# Mus musculus Zinc finger protein AEBP2 (Aebp2)

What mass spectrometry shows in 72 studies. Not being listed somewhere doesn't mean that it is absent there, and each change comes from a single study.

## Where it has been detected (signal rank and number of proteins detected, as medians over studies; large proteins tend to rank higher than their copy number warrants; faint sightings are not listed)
  CGR8 cells [#2600 of 6000 (1 study)]
  immortalized bone marrow-derived macrophages [#2600 of 5100 (1 study)]
  lymph node T cells [#3300 of 7000 (1 study)]
  embryonic stem cells [#3200 of 6100 (13 studies, middle half 2500 to 4000)]
  CD8+ T cells [#3400 of 6900 (7 studies, 1400 to 5200)]
  Hepa 1-6 cells [#3700 of 7800 (1 study)]
  pluripotent stem cells [#3600 of 7000 (1 study)]
  T cells [#3900 of 7400 (1 study)]
  cytotoxic T cells [#3700 of 6600 (5 studies, 3400 to 4000)]
  activated B cells [#4100 of 7800 (2 studies, 2900 to 5200)]
  E0771 cells [#3600 of 6000 (1 study)]
  blood progenitor cells [#4200 of 8300 (1 study)]
  bone marrow inflammatory monocytes [#3800 of 6700 (1 study)]
  CD4+ T cells [#4000 of 7100 (3 studies, 3500 to 4600)]
  muscle stem cells [#4000 of 6900 (1 study)]
  γδT17 cells [#3900 of 6100 (1 study)]
  Th2 cells [#4300 of 7200 (2 studies, 4100 to 4600)]
  MutuDC cells [#4200 of 6400 (1 study)]
  neuroblastoma tumor [#5200 of 8200 (2 studies, 4400 to 6000)]
  B16-F10 cells [#4900 of 7400 (1 study)]
  embryonic fibroblasts [#5000 of 7300 (4 studies, 2900 to 6000)]
  anterior presomitic mesoderm [#5200 of 7500 (1 study)]
  IMG microglial cells [#5700 of 8100 (1 study)]

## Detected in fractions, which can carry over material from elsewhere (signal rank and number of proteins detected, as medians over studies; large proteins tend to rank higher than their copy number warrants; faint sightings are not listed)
  embryonic stem cells, chromatin [#740 of 3200 (2 studies, 690 to 780)]
  embryonic stem cells, nucleus [#1600 of 6700 (1 study)]

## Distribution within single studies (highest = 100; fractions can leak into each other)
  blastocyst 100, morula 57, 8-cell embryo 35
  fractions of neural stem cells: nucleus 100, whole 31, cytosol 26

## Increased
  8-cell embryo vs 4-cell embryo, in mouse oocytes and preimplantation embryos: quantified only in 8-cell (n=3)
  LPS + IL-4 stimulation vs naive, in primary B cells from mouse lymph nodes, activated in culture: 21-fold (n=3)
  activated vs naive, in primary B cells from mouse lymph nodes: 4-fold (n=3)
  LPS and IL-4 (24 h) vs naive, in CD19+ B cells sorted from lymph nodes of adult C57BL/6 mice: 6-fold (n=3)
  anti-CD40 (40 h) vs naive, in B cells purified from lymph nodes of adult C57BL/6 mice: 3-fold (n=3)
  anti-CD40 + IL-4 (40 h) vs naive, in B cells purified from lymph nodes of adult C57BL/6 mice: 12-fold (n=3)
  anti-IgM (40 h) vs naive, in B cells purified from lymph nodes of adult C57BL/6 mice: 9.7-fold (n=3)
  anti-IgM + anti-CD40 (40 h) vs naive, in B cells purified from lymph nodes of adult C57BL/6 mice: 18-fold (n=3); this study has 2 more such comparisons
  CD3/CD28 activation for 24 h vs non-stimulated, empty vector, in primary CD4+ T cells from mice transduced with an empty vector: 2-fold (n=4)
  CD3/CD28 activation for 48 h vs non-stimulated, empty vector, in primary CD4+ T cells from mice transduced with an empty vector: 2-fold (n=4)
  CD3/CD28 stimulation for 48 h vs not stimulated, Foxk1 knockout, in CD8+ T cells from wild-type mice: 5.1-fold (n=4)
  2i + LIF medium vs serum + LIF medium, in chromatin purified by SPACE from 46C mouse embryonic stem cells: 2.1-fold (n=2)
  48 h vs 0 h, in mouse embryonic stem cell-derived gastruloids: 1.8-fold (n=3)
  low arginine vs normal arginine medium, both with GCN2iB, in mouse MBEC4 brain microvascular endothelial cells: 1.9-fold (n=3)
  tirapazamine-resistant subline (kept in 5 µM tirapazamine) vs parental line, in mouse MH22a hepatoma cells: 1.5-fold (n=3)
  morula vs 8-cell embryo, in mouse oocytes and preimplantation embryos: 1.5-fold (n=3)

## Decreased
  TLR9 ligand added vs none, in wild-type B cells stimulated with anti-IgM and anti-CD40, in splenic CD23+ B cells from mice, purified and stimulated in vitro: 2.2-fold (n=4)
  TLR9 ligand added vs none, in Rock1 knockout B cells stimulated with anti-IgM and anti-CD40, in splenic CD23+ B cells from mice, purified and stimulated in vitro: 2.4-fold (n=4)
  midostaurin (100 nM, 24 h) vs untreated, in subcellular fractions of mouse Ba/F3 cells expressing FLT3-ITD in the juxtamembrane domain: 2.6-fold (n=3)
  Compound 27 Elovl1 inhibitor (7 days) vs vehicle, in membrane fraction of bone marrow cells from INR leukemic mice co-cultured with bone marrow endothelial cells: 1.7-fold (n=3)
  cycloheximide vs none, during 4.5 h anti-CD3 restimulation, wild type, in in vitro activated cytotoxic T lymphocytes from mouse, maintained in IL-2: 2-fold (n=4)
  cycloheximide vs none, during 4.5 h anti-CD3 restimulation, Usp30 knockout, in in vitro activated cytotoxic T lymphocytes from mouse, maintained in IL-2: 1.7-fold (n=4)
  72 h of epiblast-like cell induction vs untreated, in mouse embryonic stem cells (E14TG2a) differentiated towards epiblast-like cells: 1.7-fold (n=4)
  serum/LIF steady state vs 2iL ground state, in mouse E14Tg2a embryonic stem cells: 2.5-fold (n=3)
  CHIR99021 only (PD0325901 withdrawn) for 3 days vs 2iL, in mouse E14Tg2a embryonic stem cells: 1.8-fold (n=3)
  50 nM rapamycin (40 h) vs DMSO in Ctu1 knockout cells, in mouse EPP2 pancreatic cancer cells with doxycycline-induced Cas9: 1.7-fold (n=5)
  50 nM rapamycin (40 h) vs DMSO in Elp3 knockout cells, in mouse EPP2 pancreatic cancer cells with doxycycline-induced Cas9: 1.5-fold (n=5)
  IRE1 knockout vs wild type, in murine T cells: 1.6-fold (n=3)

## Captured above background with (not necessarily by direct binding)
  anti-EZH2 pull-down vs IgG control, in immunoprecipitates from the cytoplasmic fraction of mouse B16 melanoma cells: quantified only in EZH2 IP (n=3)
  Klf2 pull-down vs control pull-down, in nuclear extracts of mouse embryonic stem cells incubated with beads: 2.4-fold (n=2, technical repeats)
  EED pull-down vs control IgG, in co-immunoprecipitations from wild-type mouse embryonic stem cells: quantified only in EED pull-down (n=3)
  Flag-SUZ12-L pull-down vs untagged Suz12 knockout, in anti-FLAG pull-downs from nuclear extracts of mouse embryonic stem cells: quantified only in SUZ12-L rescue (n=3)
  Flag-EZH1 pull-down vs untagged control, in anti-FLAG pull-downs from testis nuclear extracts of adult mice: quantified only in EZH1-Flag (n=3)
  Flag-EZH2 pull-down vs untagged control, in anti-FLAG pull-downs from testis nuclear extracts of adult mice: quantified only in EZH2-Flag (n=2)
  EED pull-down from wild-type vs Eed knockout cells, in anti-EED pull-downs from mouse trophoblast stem cells: quantified only in wild type (n=3)

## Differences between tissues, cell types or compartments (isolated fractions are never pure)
  nucleus vs whole cell input, in mouse neural stem cells: 3.2-fold higher (n=4)
  nucleus vs cytosol, in mouse neural stem cells: 3.7-fold higher (n=4)

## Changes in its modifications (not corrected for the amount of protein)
  S131 phosphorylation (Q9Z248): Ybx1 shRNA knockdown vs non-targeting shRNA, in mouse Ba/F3 pro-B cells expressing JAK2 V617F: 4.4-fold lower (n=4)
  S18 phosphorylation (Q9Z248): quizartinib (24 h) vs untreated, in mouse Ba/F3 cells expressing FLT3-ITD with the insertion in the juxtamembrane domain: 2.1-fold lower (n=4)
  S199 phosphorylation (Q9Z248): ruxolitinib and EPO vs EPO alone, wild-type JAK2, in mouse Ba/F3 pro-B cells expressing JAK2: 1.8-fold lower (n=4)
  S199 phosphorylation (Q9Z248): quizartinib (24 h) vs untreated, in mouse Ba/F3 cells expressing FLT3-ITD with the insertion in the juxtamembrane domain: 2.6-fold lower (n=4)
  S199 phosphorylation (Q9Z248): HBSS starvation (1 h) vs fed DMEM, in ULK1-re-expressing cells, in ULK1/ULK2 double knockout mouse embryonic fibroblasts: 1.9-fold lower (n=5)
  S21 phosphorylation (Q9Z248): HBSS starvation (1 h) vs fed DMEM, in ULK1-re-expressing cells, in ULK1/ULK2 double knockout mouse embryonic fibroblasts: 1.9-fold lower (n=5)
  S214 phosphorylation (Q9Z248): 72 h of epiblast-like cell induction vs untreated, in mouse embryonic stem cells (E14TG2a) differentiated towards epiblast-like cells: 5.1-fold lower (n=4)
  S217 phosphorylation (Q9Z248): 72 h of epiblast-like cell induction vs untreated, in mouse embryonic stem cells (E14TG2a) differentiated towards epiblast-like cells: 2.9-fold lower (n=4)
  S24 phosphorylation (Q9Z248): quizartinib (24 h) vs untreated, in mouse Ba/F3 cells expressing FLT3-ITD with the insertion in the juxtamembrane domain: 1.8-fold lower (n=4)
  S24 phosphorylation (Q9Z248): HBSS starvation (1 h) vs fed DMEM, in ULK1-re-expressing cells, in ULK1/ULK2 double knockout mouse embryonic fibroblasts: 1.5-fold lower (n=5)
  S24 phosphorylation (Q9Z248): BVD-523 vs no inhibitor, Erk1 R84S, day 3, in mouse NIH3T3 cell clones stably expressing human Erk1: 2.6-fold higher (n=3)
  S364 phosphorylation (Q9Z248): JAK2 V617F vs wild-type JAK2, both untreated, in mouse Ba/F3 pro-B cells expressing JAK2: 2-fold lower (n=4)
  S364 phosphorylation (Q9Z248): ruxolitinib and EPO vs EPO alone, wild-type JAK2, in mouse Ba/F3 pro-B cells expressing JAK2: 1.8-fold lower (n=4)
  S383 phosphorylation (Q9Z248): quizartinib (24 h) vs untreated, in mouse Ba/F3 cells expressing FLT3-ITD with the insertion in the juxtamembrane domain: 2.2-fold lower (n=4)
  S383 phosphorylation (Q9Z248): HBSS starvation (1 h) vs fed DMEM, in ULK1-re-expressing cells, in ULK1/ULK2 double knockout mouse embryonic fibroblasts: 1.6-fold lower (n=5)